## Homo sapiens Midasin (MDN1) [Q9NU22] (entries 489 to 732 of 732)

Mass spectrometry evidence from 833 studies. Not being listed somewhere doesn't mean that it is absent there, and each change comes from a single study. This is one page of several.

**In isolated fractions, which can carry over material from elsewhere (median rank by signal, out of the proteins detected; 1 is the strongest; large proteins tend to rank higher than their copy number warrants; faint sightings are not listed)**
* HEK293T cells, REEP5-positive ER membrane vesicles | no. 710 of 3700 (1 study)
* iPSC-derived cortical neurons, insoluble fraction | no. 670 of 3200 (1 study)
* EBV B lymphoblastoid cells, cell surface | no. 620 of 2700 (1 study)
* HEK293T cells, extracellular vesicles | no. 560 of 2100 (3 studies, 550 to 1200)
* H1299 cells, nuclear inclusions | no. 720 of 3300 (1 study)
* AMO-1 cells, cell surface | no. 660 of 2600 (1 study)
* BV-173 cells, cell surface | no. 680 of 2500 (1 study)
* fibroblasts, organelles | no. 1200 of 6700 (1 study)
* LAPC-4 cells, extracellular vesicles | no. 1200 of 5600 (1 study)
* fibroblasts, organelles (Homo sapiens with Murine respirovirus) | no. 1300 of 6700 (1 study)
* metastatic melanoma tissue, extracellular vesicles | no. 1300 of 6000 (1 study)
* fibroblasts, cytosol | no. 1500 of 6100 (1 study)
* LS1034 cells, culture medium | no. 1500 of 5700 (1 study)
* HBEC34-KT cells, culture medium | no. 1500 of 5000 (1 study)
* fibroblasts, cytosol (Homo sapiens with Murine respirovirus) | no. 1600 of 5900 (1 study)
* foreskin fibroblasts, cytoplasm | no. 1600 of 5900 (1 study)
* glioblastoma cells, mitochondria-associated membranes | no. 2000 of 7500 (1 study)

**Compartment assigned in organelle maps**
* nucleus | U2OS cells, NCI-H1975 cells, NCI-H2009 cells, Flp-In 293 cells, HEK293 cells, SGBS preadipocytes, THP-1 cells, HCT116 cells, CFBE41o- cells

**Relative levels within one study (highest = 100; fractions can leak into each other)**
* induced pluripotent stem cells 100, cortical neurons 3
* induced pluripotent stem cells 100, embryoid bodies 55, foreskin fibroblasts 20
* induced pluripotent stem cells 100, RKO cells 55, HT-29 cells 37
* embryonic stem cells 100, embryoid bodies 83, foreskin fibroblasts 46
* embryonic stem cells 100, embryoid bodies 63, foreskin fibroblasts 42
* EBV B lymphoblastoid cells cell surface 100, KOPN-8 cells cell surface 73, BEL-1 cells cell surface 69, BV-173 cells cell surface 62, down to REH cells cell surface 6
* HL-60 cells 100, THP-1 cells 80, KG-1 cells 71, OCI-AML2 cells 69, down to OCI-AML3 cells 26
* ALL-PO cells 100, SEM cells 78, Jurkat cells 78, TANOUE cells 75, down to REH cells 33
* SU.86.86 cells 100, KYSE-270 cells 73, COR-L24 cells 28, TT cells 21
* embryonic stem cells 100, 2102Ep cells 83
* PNT2 cells membranes 100, SK-BR-3 cells membranes 28
* induced pluripotent stem cells 100, iPSC-derived endothelial cells 6, HUVEC 5
* HEK293T cells 100, Jurkat cells 70, SK-N-AS cells 68, CAL-33 cells 29
* HEK293T cells 100, HCT116 cells 62, U2OS cells 47, RPE1 cells 30
* Jurkat cells 100, K562 cells 74, SK-MEL-2 cells 65, NCI-H2030 cells 56, down to MCF7 cells 34
* MIA PaCa-2 cells 100, PANC-1 cells 46, HPAC cells 36, SW1990 cells 22, down to Panc 10.05 cells 14
* K562 cells 100, HEK293 cells 51, RKO cells 33, HepG2 cells 33, down to LNCaP cells 14
* ES-2 cells 100, A2780 cells 95, JHOC-5 cells 85, NIH:OVCAR-3 cells 60, down to OVSAHO cells 27

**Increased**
* 22Rv1 prostate cancer cells vs benign RWPE-1 cells, both in MEM, in human 22Rv1 prostate cancer cells vs human RWPE-1 benign prostate epithelial cells: 1.6× (n=3)
* dBET6-resistant vs parental, in human A1847 ovarian cancer cells: 1.8× (n=4)
* thalidomide-degrader-resistant vs parental, in human A1847 ovarian cancer cells: 2.2× (n=4)
* EBV infection (2 days) vs uninfected, in primary B cells isolated from human peripheral blood and cultured: 1.9× (n=3)
* EBV infection (4 days) vs uninfected, in primary B cells isolated from human peripheral blood and cultured: 2.1× (n=3)
* EBV infection (7 days) vs uninfected, in primary B cells isolated from human peripheral blood and cultured: 1.7× (n=3)
* EBV infection (14 days) vs uninfected, in primary B cells isolated from human peripheral blood and cultured: 1.4× (n=3)
* EBV infection (28 days) vs uninfected, in primary B cells isolated from human peripheral blood and cultured: 1.3× (n=3)
* 3D culture vs 2D culture, in human C3A hepatocellular carcinoma cells: 1.6× (n=3)
* colorectal cancer vs adenoma, in colorectal carcinoma tissue vs colorectal adenoma tissue: 1.8× (n=30)
* MG132 vs untreated, in wild type, in mitochondria isolated from human HEK293 cells: 2× (n=3)
* HCMV infection (72 h) vs mock, in wild-type cells, in human HFF-1 foreskin fibroblasts: 2.1× (n=4)
* HCMV infection (72 h) vs mock, in ZAP knockout cells, in human HFF-1 foreskin fibroblasts: 2.7× (n=4)
* iPSC 201B7 vs parental dermal fibroblasts, in human induced pluripotent stem cells 201B7 vs human dermal fibroblasts HDF1388 in culture: 13× (n=3)
* HSV-1 (MOI 1, 5 days) vs mock infection, in human iPSC-derived (KOLF2.1J) neurons differentiated for 21 days: 1.6× (n=3)
* imatinib-resistant ImR vs parental K562, both drug-free, in human K562 chronic myeloid leukemia cells and their imatinib-resistant derivative ImR: 1.4× (n=4)
* differentiation day 3 (72 h) vs proliferating myoblasts (day -1), in immortalized human KM155C25 skeletal muscle satellite cells: 1.5× (n=3)
* differentiation day 4 (96 h) vs proliferating myoblasts (day -1), in immortalized human KM155C25 skeletal muscle satellite cells: 1.4× (n=3)
* squamous cell carcinoma vs adenocarcinoma, in early-stage non-small cell lung cancer tumours: 1.3× (n=32)
* large cell neuroendocrine carcinoma vs adenocarcinoma, in early-stage non-small cell lung cancer tumours: 1.4× (n=10)
* classical Hodgkin lymphoma cells vs germinal centre B cells, in laser-microdissected cells from FFPE lymph node tissue of a patient with composite lymphoma: 2.6× (n=4, technical repeats)
* differentiation time point 10 vs time point 1, in human iPSC-derived patterned motor neurons: 9.6× (n=2)
* day 8 vs day 0 of neuronal induction, 3D culture, in human ReNcell neural stem cells differentiated into neurons: 2.2× (n=2)
* day 18 vs day 0 of neuronal induction, 3D culture, in human ReNcell neural stem cells differentiated into neurons: 1.7× (n=2)
* 48 h after enzymatic dissociation vs undissociated monolayer, in human induced pluripotent stem cell-derived retinal pigment epithelium monolayers: 1.4× (n=3)
* MVA infection (12 h) vs mock-infected (12 h), in PMA-differentiated human THP-1 macrophages: 1.4× (n=2)
* MVA infection with cytosine arabinoside (12 h) vs mock-infected (12 h), in PMA-differentiated human THP-1 macrophages: 1.4× (n=2)
* 10 µM ALGERNON (72 h) vs untreated, in human U251 glioblastoma cells: 2.2× (n=3)
* DYRK1A knockdown (doxycycline 72 h) vs same cells without doxycycline, in human U251 glioblastoma cells carrying doxycycline-inducible shRNA: 2× (n=3)

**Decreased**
* RTCB knockout vs non-targeting control, both pre-treated with interferon alpha, in human A549 lung adenocarcinoma cells pre-treated with interferon alpha: 1.5× (n=4)
* hESC-macrophage engraftment vs no macrophages, day 3, in engineered cardiac microtissues from human embryonic stem cell-derived cardiomyocytes and fibroblasts: 1.9× (n=7)
* directed maturation protocol vs serum-free protocol, in human pluripotent stem cell-derived cardiac organoids: 1.5× (n=4)
* STBD1 siRNA knockdown vs control siRNA, in human clear cell renal cell carcinoma (ccRCC) cell line cells: 1.9× (n=3)
* day 25 vs day 0 of differentiation, in human cerebral organoids derived from stem cells: 2.2× (n=4)
* day 43 vs day 0 of differentiation, in human cerebral organoids derived from stem cells: 3.2× (n=4)
* day 70 vs day 0 of differentiation, in human cerebral organoids derived from stem cells: 3.5× (n=4)
* day 120 vs day 0 of differentiation, in human cerebral organoids derived from stem cells: 3.6× (n=4)
* cortical organoids (IDMA medium) vs undifferentiated iPSCs, in 10-week cortical organoids differentiated from human induced pluripotent stem cells vs human induced pluripotent stem cells (UCLiOO017-A-1 line): 180× (n=3)
* cortical organoids (BrainPhys medium) vs undifferentiated iPSCs, in 10-week cortical organoids differentiated from human induced pluripotent stem cells vs human induced pluripotent stem cells (UCLiOO017-A-1 line): 83× (n=3)
* embryoid bodies vs iPSCs, in embryoid bodies differentiated from human hi12 iPSCs vs human hi12 induced pluripotent stem cells: 1.8× (n=3)
* embryoid body differentiation vs undifferentiated stem cells, in embryoid bodies differentiated from human HS980 embryonic stem cells vs human HS980 embryonic stem cells: 1.6× (n=3)
* orthochromatic stage vs polychromatophilic stage, in FACS-sorted erythroid cells from in vitro differentiation of human CD34+ hematopoietic stem and progenitor cells: 1.8× (n=4)
* YRDC knockdown vs control knockdown, both in high threonine medium, in human GSC456 glioblastoma stem cells: 1.5× (n=4)
* USP18 knockout vs wild type, both treated with IFN, in human HAP1 cells: 2.6× (n=3)
* IFNα2a vs untreated, in USP18 knockout, in human HAP1 cells: 3.2× (n=3)
* gefitinib-resistant HCC827/GR vs parental HCC827, in human HCC827 lung adenocarcinoma cells: 1.8× (n=3)
* 20 µM berberine vs DMSO control, in human HCT116 colon cancer cells: 2.3× (n=3, technical repeats)
* 40 µM berberine vs DMSO control, in human HCT116 colon cancer cells: 2.4× (n=3, technical repeats)
* COX6B1 knockout vs wild type, in human HEK293 cells: 1.6× (n=3)
* SDHA knockout vs control, in human HEK293 cells: 1.5× (n=3)
* chronic heat stress 39 °C for 1 day vs 37 °C, wild type, in human HEK293T cells: 1.6× (n=3)
* chronic heat stress 39 °C for 4 days vs 37 °C, wild type, in human HEK293T cells: 1.7× (n=3)
* chronic heat stress 39 °C for 4 days vs 37 °C, Hsp90α knockout, in human HEK293T cells: 2.4× (n=3)
* chronic heat stress 39 °C for 4 days vs 37 °C, Hsp90β knockout, in human HEK293T cells: 1.7× (n=3)
* DMAC1 knockout vs wild type, in human HEK293T cells: 1.5× (n=3)
* cysteine-free medium vs complete medium (24 h), in human HEK293T cells: 2.1× (n=4)
* sodium butyrate (0.5 mM, 5 days) vs undifferentiated, in human HL-60 clone 15 cells: 1.5× (n=4)
* sodium butyrate plus IL-5 (5 days) vs undifferentiated, in human HL-60 clone 15 cells: 1.5× (n=4)
* miR-940 overexpression vs control pre-miR transfection, in human HT-1080 fibrosarcoma cells: 6.1× (n=4)
* poliovirus (4 h) vs mock, in polysomes isolated from human Huh7 cells: 7.3× (n=3)
* Zika virus infection vs mock, in empty-vector control cells, in human Huh7.5 hepatoma cells transduced with lentivirus: 2.1× (n=4)
* day 7 vs day 0 of differentiation, in human imBMEP-A immortalized bone marrow erythroid progenitor cells: 6.3× (n=8)
* Inflachromene (5 days) vs untreated, in proliferative early-passage human IMR90 lung fibroblasts: 1.7× (n=3)
* DMAG-17 (3 days) vs untreated, in proliferative early-passage human IMR90 lung fibroblasts: 2.6× (n=3)
* serum starvation (0.01% FBS, 1 day) vs complete medium, in proliferative early-passage human IMR90 lung fibroblasts: 1.5× (n=3)
* induced hepatocytes vs iPSCs, both control, in induced hepatocytes differentiated from human iPSCs in culture vs human induced pluripotent stem cells: 12× (n=5)
* Ngn2-induced neurons (18 days) vs hiPSCs, in human hiPSC-derived Ngn2-induced neurons vs human hiPSCs: 4.8× (n=2)
* differentiation time point 10 vs time point 1, in human iPSC-derived NGN2-induced glutamatergic neurons: 5.6× (n=2)
* day 1 vs day 0 of neuronal differentiation, in H9 human embryonic stem cells differentiating into induced neurons by NGN2 induction: 2.2× (n=2)
* day 2 vs day 0 of neuronal differentiation, in H9 human embryonic stem cells differentiating into induced neurons by NGN2 induction: 3.2× (n=2)
* day 4 vs day 0 of neuronal differentiation, in H9 human embryonic stem cells differentiating into induced neurons by NGN2 induction: 4.2× (n=2)
* day 6 vs day 0 of neuronal differentiation, in H9 human embryonic stem cells differentiating into induced neurons by NGN2 induction: 5.3× (n=2); this study has 3 more such comparisons
* day 7 of neuronal induction vs undifferentiated iPSCs, in human iPSC-derived cells carrying doxycycline-inducible NGN2, cultured feeder-free: 6.3× (n=3)
* day 14 of neuronal induction vs undifferentiated iPSCs, in human iPSC-derived cells carrying doxycycline-inducible NGN2, cultured feeder-free: 5.5× (n=3)
* Crohn's disease vs healthy control, in intestinal biopsies (ileum or colon) from newly diagnosed, treatment-naive patients and healthy controls: 1.7× (n=67)
* day 60 vs day 5 of maturation, wild type, in human iPSC-derived cardiomyocytes: 14× (n=3)
* day 60 vs day 5 of maturation, cTnC D65A mutant, in human iPSC-derived cardiomyocytes: 3.4× (n=3)
* iPSC-derived endothelial cells (day 21) vs undifferentiated iPSCs, in human iPSC-derived endothelial cells vs human induced pluripotent stem cells: 16× (n=3)
* day 17 of differentiation vs day 0, in human induced pluripotent stem cells differentiated into keratinocytes in culture: 8.6× (n=5)
* day 3 of neuronal differentiation vs undifferentiated iPSCs, in human KOLF2.1J iPSCs differentiated into neurons in culture: 2× (n=5)
* day 7 of neuronal differentiation vs undifferentiated iPSCs, in human KOLF2.1J iPSCs differentiated into neurons in culture: 3.7× (n=5)
* day 10 of neuronal differentiation vs undifferentiated iPSCs, in human KOLF2.1J iPSCs differentiated into neurons in culture: 5× (n=5)
* day 14 of neuronal differentiation vs undifferentiated iPSCs, in human KOLF2.1J iPSCs differentiated into neurons in culture: 5.8× (n=5); this study has 2 more such comparisons
* day 3 vs day 0 of doxycycline-induced NGN3 differentiation, in human NGN3-inducible iPSC-derived neurons (NGN3m line) differentiated in culture: 1.6× (n=3)
* day 5 vs day 0 of doxycycline-induced NGN3 differentiation, in human NGN3-inducible iPSC-derived neurons (NGN3m line) differentiated in culture: 1.8× (n=3)
* day 4 of differentiation vs day 0 iPSCs, in human Ff-I01 iPSCs differentiated into hepatocyte-like cells in 2D culture: 1.6× (n=2)
* day 7 of differentiation vs day 0 iPSCs, in human Ff-I01 iPSCs differentiated into hepatocyte-like cells in 2D culture: 2× (n=3)
* day 9 of differentiation vs day 0 iPSCs, in human Ff-I01 iPSCs differentiated into hepatocyte-like cells in 2D culture: 2.3× (n=3)
* day 11 of differentiation vs day 0 iPSCs, in human Ff-I01 iPSCs differentiated into hepatocyte-like cells in 2D culture: 2.6× (n=3); this study has 3 more such comparisons
* apical-out suspension culture vs Matrigel culture, both in differentiation medium for 6 days, in human jejunal enteroids derived from adult stem cells: 5.4× (n=4)
* PMA vs untreated, in SNORD127-inactivated cells, in human K562 cells with SNORD127 gene inactivated: 1.7× (n=3)
* PMA vs untreated, in SNORD98-inactivated cells, in human K562 cells with SNORD98 gene inactivated: 1.7× (n=4)
* PMA vs untreated, in SNORD91A-inactivated cells, in human K562 cells with SNORD91A gene inactivated: 1.8× (n=4)
* MYLIP knockdown vs non-targeting control, in lysosomes isolated by Lyso-IP from human K562 CRISPRi cells (total lysosomal extract): 1.4× (n=3)
* ATP6V1E1 knockdown vs non-targeting control, in lysosomes isolated by Lyso-IP from human K562 CRISPRi cells (total lysosomal extract): 2.2× (n=3)
* 10 nM R1881 vs ethanol vehicle, in human LNCaP cells grown in charcoal-stripped serum medium: 1.9× (n=3)
* day 15 of differentiation vs day 0, wild type, in human LUHMES cells differentiated towards neurons in culture: 3.5× (n=3)
* TGF-β1 (10 days) vs untreated, in human MCF10A cells: 1.6× (n=2)
* palbociclib (7 days) vs DMSO, in serum-containing medium, in human MDA-MB-231 breast cancer cells: 2.1× (n=2)
* palbociclib (7 days) vs DMSO, serum-free medium for the last 24 h, in human MDA-MB-231 breast cancer cells: 1.8× (n=3)
* radioresistant vs parental (radiosensitive), in human MDA-MB-231 triple-negative breast cancer cells: 1.8× (n=3)
* neural progenitor cells vs pluripotent stem cells, in neural progenitor cells differentiated from human induced pluripotent stem cells vs human induced pluripotent stem cells: 18× (n=6)
* day 21 neural stem cells vs day 0 iPSCs, in 3D neural stem cell spheroids derived from human SBAD2 iPSCs by neural induction vs human SBAD2 induced pluripotent stem cells: 60× (n=5)
* CREB knockdown vs control, in human neuroblastoma cells: 2.3× (n=3)
* cisplatin-induced drug-resistant cells vs parental, in single human PC3 prostate cancer cells: 1.6× (n=72)
* day 3 vs day 0 of neuronal induction, 2D culture, in human ReNcell neural stem cells differentiated into neurons: 2.4× (n=2)
* day 8 vs day 0 of neuronal induction, 2D culture, in human ReNcell neural stem cells differentiated into neurons: 1.5× (n=2)
* day 18 vs day 0 of neuronal induction, 2D culture, in human ReNcell neural stem cells differentiated into neurons: 2.3× (n=2)
* palbociclib 6 days vs 2 days, in human RPE1 cells arrested in G1 with palbociclib: 1.4× (n=3)
* palbociclib alone (enlarged) vs palbociclib plus Torin1 for 6 days, in human RPE1 cells arrested in G1 with palbociclib: 1.7× (n=3)
* differentiated vs undifferentiated, wild type, in human SH-SY5Y neuroblastoma cells: 1.6× (n=3)
* FT671 vs DMSO, undifferentiated, in human SH-SY5Y neuroblastoma cells: 1.7× (n=3)
* differentiation for 10 days vs undifferentiated, wild type, in human SH-SY5Y neuroblastoma cells: 1.7× (n=3)
* 8 days vs 0 min of differentiation, in human pluripotent stem cells differentiating into cerebral organoids: 1.4× (n=4)
* FB23-2 (8 µM, 24 h) vs DMSO, in patient-derived SU-DIPGXIII diffuse midline glioma cells: 1.6× (n=3)
* PMA-differentiated M0 macrophages vs undifferentiated THP-1 monocytes, in PMA-differentiated human THP-1 macrophages vs human THP-1 cells: 2.3× (n=3)
* 2% DMSO vs N2B27 medium without DMSO, in human naive pluripotent stem cells differentiated in 2D culture toward trophectoderm: 1.9×
* reconditioning with whole blood vs decellularized, in tissue-engineered human veins: 1.3× (n=15)
* aging vs control, in human WI-38 fibroblast cells: 2×

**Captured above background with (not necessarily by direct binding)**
* COX4-Flag pull-down vs COA7 knockout control, in anti-FLAG pull-downs from human cultured cells: 2.1× (n=3)
* IL-23alpha co-IP vs empty vector, both UV-irradiated, in co-immunoprecipitates from transfected human cells: 2.2× (n=3)
* RAF1-TurboID vs GFP-TurboID, both in full medium, in streptavidin pull-downs of biotinylated proteins from human cells with doxycycline-inducible TurboID fusions: 2.1× (n=3)
* RAF1 catalytic domain-TurboID vs GFP-TurboID, both in full medium, in streptavidin pull-downs of biotinylated proteins from human cells with doxycycline-inducible TurboID fusions: 2.2× (n=3)
* RAF1 catalytic domain-TurboID vs GFP-TurboID, both amino acid starved for 30 min, in streptavidin pull-downs of biotinylated proteins from human cells with doxycycline-inducible TurboID fusions: 2.1× (n=3)
* RPAP3 BioID vs EGFP BioID, with FBS, in streptavidin pull-downs of BioID-labelled proteins from human Flp-In T-REx 293 cells: 4.7× (n=3)
* RPAP3 BioID vs EGFP BioID, starvation, in streptavidin pull-downs of BioID-labelled proteins from human Flp-In T-REx 293 cells: 2.3× (n=3)
* UXT BioID vs EGFP BioID, with FBS, in streptavidin pull-downs of BioID-labelled proteins from human Flp-In T-REx 293 cells: 4.1× (n=3)
* GFP-METTL9 pull-down vs GFP alone, in GFP-Trap pull-downs from human HEK-293 T-REx Flp-In cells: 52× (n=3)
* wild-type iRhom2-3xHA pull-down vs GFP control, in anti-HA immunoprecipitates from human HEK293 cells stably expressing GFP or HA-tagged mouse iRhom2: quantified only in wild-type iRhom2 (n=3)
* GFP-FIP200 pull-down vs GFP alone, complete medium, in GFP-Trap pull-downs from doxycycline-induced human Flp-In T-REx 293 cells: 3× (n=3)
* EPOP L40A pull-down vs GFP alone, in anti-FLAG pull-downs from human HEK293 cells stably expressing FLAG-HA-EPOP vs anti-FLAG pull-downs from human HEK293 cells stably expressing FLAG-HA-GFP: 3.5× (n=4)
* EPOP C-terminal mutant pull-down vs GFP alone, in anti-FLAG pull-downs from human HEK293 cells stably expressing FLAG-HA-EPOP vs anti-FLAG pull-downs from human HEK293 cells stably expressing FLAG-HA-GFP: 5.2× (n=4)
* FAME immunoprecipitation vs negative control immunoprecipitation, in immunoprecipitates from human HEK293 cells expressing mouse FAME: 7.1× (n=6)
* SLC6A8 wild-type pull-down vs GFP alone, in Strep-Tactin pull-downs from human HEK293 Jump-In cells expressing Strep-HA tagged bait: 13× (n=2)
* GFP-MGF360-21R pull-down vs GFP alone, in anti-GFP pull-downs from human HEK293 cells infected with ASFV: 8.5× (n=3)
* alkyne probe ABP816 pull-down vs DMSO, in streptavidin pull-downs of probe-labelled HEK293 cell lysate: quantified only in Probe ABP816 (n=3)
* Halo-SAP25 LL149-150AA pull-down vs Halo alone, in Halo-tag affinity purifications from transiently transfected human 293T cells: quantified only in SAP25 LL149-150AA (n=3)
* H1.2 pull-down vs empty beads, in Strep-Tactin pull-downs from human HEK293T cell lysate: 360× (n=3)
* StrepII-GIGYF2 pull-down from spliceostatin A-treated cells vs mock transfection beads, in StrepII pull-downs from human HEK293T cells: 11× (n=3)
* ZBTB11-GFP pull-down vs GFP alone, in anti-GFP chromatin pull-downs from human HEK293T cells with doxycycline-induced GFP-tagged protein: quantified only in ZBTB11-GFP (n=2)
* ZBTB7A-GFP pull-down vs GFP alone, in anti-GFP chromatin pull-downs from human HEK293T cells with doxycycline-induced GFP-tagged protein: quantified only in ZBTB7A-GFP (n=2)
* GFP-TRIB3 pull-down vs GFP alone, in anti-GFP pull-downs from human HEK293T cells transiently expressing GFP-fusion proteins: 120× (n=3)
* GFP-TRIB3 N-terminal deletion pull-down vs GFP alone, in anti-GFP pull-downs from human HEK293T cells transiently expressing GFP-fusion proteins: 22× (n=3)
* GFP-TRIB3 C-terminal deletion pull-down vs GFP alone, in anti-GFP pull-downs from human HEK293T cells transiently expressing GFP-fusion proteins: 160× (n=3)
* GFP-TRIB2 pull-down vs GFP alone, in anti-GFP pull-downs from human HEK293T cells transiently expressing GFP-fusion proteins: 3.4× (n=3)
* APEX2-SEC12 vs APEX2 alone, in parental cells, in human 293T cells expressing APEX2 alone or APEX2-tagged ER exit site components: 4.9× (n=4)
* APEX2-SEC13 vs APEX2 alone, in parental cells, in human 293T cells expressing APEX2 alone or APEX2-tagged ER exit site components: 12× (n=4)
* APEX2-SEC23B vs APEX2 alone, in parental cells, in human 293T cells expressing APEX2 alone or APEX2-tagged ER exit site components: 7× (n=4)
* APEX2-SEC24A vs APEX2 alone, in parental cells, in human 293T cells expressing APEX2 alone or APEX2-tagged ER exit site components: 5.1× (n=4); this study has 7 more such comparisons
* FAM134C homodimer pull-down vs Venus fragments alone, in anti-GFP pull-downs from human HEK293T cells transiently expressing split-Venus fragments: quantified only in FAM134C homodimer (n=3)
* PXN full-length pull-down vs eDHFR control, in Virotrap particle anti-FLAG pull-downs from human HEK293T cells: 2.1× (n=3)
* nucleosome pull-down vs empty beads, in streptavidin-bead pull-downs from human HEK293T cell lysate: 16× (n=3)
* chromatosome (unmodified H1.2) pull-down vs empty beads, in streptavidin-bead pull-downs from human HEK293T cell lysate: 22× (n=3)
* ZNF746 miniTurbo pull-down (DMSO) vs NLS-miniTurbo control, in streptavidin pull-downs of biotinylated proteins from human HEK293T cells expressing miniTurbo fusions: quantified only in ZNF746 DMSO (n=3)
* GFP-SPP anti-GFP pull-down vs GFP alone anti-GFP pull-down, in immunoprecipitates from human HEK293T cells: quantified only in anti-GFP, GFP-SPP (n=3)
* AKAP2 pull-down vs empty vector pull-down, in Strep-Tactin pull-downs from human HEK293T cells: 2.7× (n=3)
* APEX2-lamin A fusion vs free APEX2, in streptavidin pull-downs of biotinylated proteins from live human HEK293T cells expressing APEX2 constructs: 2.1× (n=4)
* His-VHHp62 pull-down vs beads without VHHp62, in anti-His magnetic bead pull-downs from lysates of human Huh7 cells: 6× (n=3)
* MBD3-3xFLAG pull-down vs untagged control pull-down, in anti-FLAG pull-downs from nuclear extract of human induced pluripotent stem cells: 2.8× (n=3)
* StcE E447D pull-down vs unenriched lysate, in StcE E447D mucin pull-downs from human K562 leukemia cell lysate vs human K562 leukemia cell lysate: 8.6× (n=3)
* TurboID-TRIM52 pull-down vs TurboID-EGFP pull-down, both with epoxomicin, in streptavidin pull-downs of biotinylated proteins from human RKO cells expressing TurboID-TRIM52 vs streptavidin pull-downs of biotinylated proteins from human RKO cells expressing TurboID-EGFP: 2.7× (n=3)
* HA-FLAG-CCNF pull-down vs HA-FLAG-TBC1D7 pull-down, in anti-HA pull-downs from human SH-SY5Y cells stably expressing HA-FLAG-tagged proteins: quantified only in CCNF bait (n=3)
* StcE E447D pull-down vs unenriched lysate, in StcE E447D mucin pull-downs from human SK-BR-3 breast cancer cell lysate vs human SK-BR-3 breast cancer cell lysate: 17× (n=3)
* YFP-PML pull-down vs wild-type control pull-down, both untreated, in anti-GFP nanobody pull-downs from nuclear extracts of human U2OS cells: 7.1× (n=4)
* YFP-PML pull-down vs wild-type control pull-down, both treated with 1 uM arsenic for 2 h, in anti-GFP nanobody pull-downs from nuclear extracts of human U2OS cells: 17× (n=4)
* GFP-FAM134B pull-down vs GFP alone, in anti-GFP pull-downs from human U2OS cells: quantified only in FAM134B DMSO (n=3)

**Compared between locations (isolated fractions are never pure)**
* embryonal carcinoma cells vs foreskin fibroblasts, in Homo sapiens: quantified only in EC cells (n=3)
* nucleus vs cytosol, resting cells, in Homo sapiens CD4+ T cells: 3.9× higher (n=3)
* isolated cerebral vessels vs bulk cortical tissue, in cortical brain tissue of healthy adult humans: 3.6× lower (n=4)
* nucleus vs cytoplasm in mock-infected cells, in Homo sapiens cultured cells: 30× higher (n=4)
* embryonic stem cells vs foreskin fibroblasts, in Homo sapiens: quantified only in hESCs (n=3)
* fibroblasts vs embryonic stem cells, in Homo sapiens: 5× lower (n=3)
* fibroblasts vs iPSCs, in Homo sapiens: 5× lower (n=3)
* foreskin fibroblasts vs H9 embryonic stem cells, in Homo sapiens: 2.2× lower (n=3)
* foreskin fibroblasts vs HS980 embryonic stem cells, in Homo sapiens: 2.4× lower (n=3)
* nuclear vs cytoplasmic fraction, mock-infected, in Homo sapiens foreskin fibroblasts: 13× higher (n=3)
* nuclear fraction vs cytoplasmic fraction, in Homo sapiens HEK293F cells: 10× higher (n=4)
* HepG2 cells vs PH5CH hepatocytes, in Homo sapiens: 1.8× higher (n=3)
* HLE cells vs PH5CH hepatocytes, in Homo sapiens: 1.6× higher (n=3)
* HT-29 cells vs iPSCs, in Homo sapiens: 2.6× lower (n=3)
* HUVECs vs iPSCs, in Homo sapiens: 18× lower (n=3)
* neurites vs somata, wild-type ZNF804A, in Homo sapiens iPSC-derived cortical neurons: 1.9× lower (n=5)
* KURAMOCHI vs OVSAHO cells, in Homo sapiens: 2× higher (n=6)
* nucleus vs cytosol, in human neural stem cells: 1.5× higher (n=4)
* RKO cells vs iPSCs, in Homo sapiens: 1.8× lower (n=3)

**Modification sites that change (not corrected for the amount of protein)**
* K1330 acetylation (Q9NU22): HDAC3 knockout with catalytically inactive HDAC3 vs wild type, in human HAP1 cells: 1.3× higher (n=3)
* K2656 acetylation (Q9NU22): HDAC3 knockout with catalytically inactive HDAC3 vs wild type, in human HAP1 cells: 1.5× higher (n=3)
* K2905 acetylation (Q9NU22): MS-275 (3 µM, 24 h) vs untreated, in human HAP1 cells: 1.4× higher (n=3)
* K4132 acetylation (Q9NU22): HDAC3 knockout with catalytically inactive HDAC3 vs wild type, in human HAP1 cells: 1.3× higher (n=3)
* K5098 acetylation (Q9NU22): MS-275 (3 µM, 6 h) vs untreated, in human HAP1 cells: 1.4× higher (n=3)
* K5098 acetylation (Q9NU22): MS-275 (3 µM, 24 h) vs untreated, in human HAP1 cells: 1.5× higher (n=3)
* K5098 acetylation (Q9NU22): HDAC2 knockout with catalytically inactive HDAC2 vs wild type, in human HAP1 cells: 1.8× higher (n=3)
* K5098 acetylation (Q9NU22): HDAC3 knockout with catalytically inactive HDAC3 vs wild type, in human HAP1 cells: 1.4× higher (n=3)
* K600 acetylation (Q9NU22): MS-275 (3 µM, 24 h) vs untreated, in human HAP1 cells: 2.1× higher (n=3)
* K600 acetylation (Q9NU22): HDAC3 knockout with catalytically inactive HDAC3 vs wild type, in human HAP1 cells: 1.4× higher (n=3)
* S4538 phosphorylation (Q9NU22): SARS-CoV-2 infection (24 h) vs mock, in human A549-ACE2 cells: 2.2× higher (n=3)
* S4538 phosphorylation (Q9NU22): monkeypox virus infection (24 h) vs mock, in human foreskin fibroblast HFF-1 cells: quantified only in MPXV 24 h (n=5)
* S4538 phosphorylation (Q9NU22): PIM3 overexpression vs control, in human liver cancer cells: 2.1× lower (n=3)
* S4538 phosphorylation (Q9NU22): DYRK1A(WT)-SFB overexpression vs parental, in human RPE-1 retinal pigment epithelial cells: 1.6× higher (n=4)
* S4538 phosphorylation (Q9NU22): kinase-dead DYRK1A(K188R)-SFB vs wild-type DYRK1A-SFB overexpression, in human RPE-1 retinal pigment epithelial cells: 1.6× lower (n=4)
* S4538 phosphorylation (Q9NU22): 8 days vs 0 min of differentiation, in human pluripotent stem cells differentiating into cerebral organoids: 1.4× lower (n=4)
* S4752 phosphorylation (Q9NU22): 8 days vs 0 min of differentiation, in human pluripotent stem cells differentiating into cerebral organoids: 1.4× lower (n=4)
* S4752 and/or S4754 phosphorylation (Q9NU22): cisplatin for 24 h vs untreated, V5 control cells, in human OVCAR5 ovarian cancer cells: 2× higher (n=4)
* S4752 and/or S4754 phosphorylation (Q9NU22): cisplatin for 24 h vs untreated, V5-CT45 cells, in human OVCAR5 ovarian cancer cells: 2.8× higher (n=4)
* S4754 phosphorylation (Q9NU22): LB-100 (4 µM, 12 h) vs untreated, in human SW-480 colorectal adenocarcinoma cells: 1.6× lower (n=4)
* T4898 phosphorylation (Q9NU22): MRTX1257 (72 h) vs DMSO, in human NCI-H358 lung cancer cells: 1.4× lower (n=4)
* T5123 phosphorylation (Q9NU22): 10% serum (10 min) vs untreated, in human BT-474 cells: 30× higher (n=4)
* T5123 phosphorylation (Q9NU22): 10% serum (10 min) vs untreated, in human DLD-1 cells: 21× higher (n=4)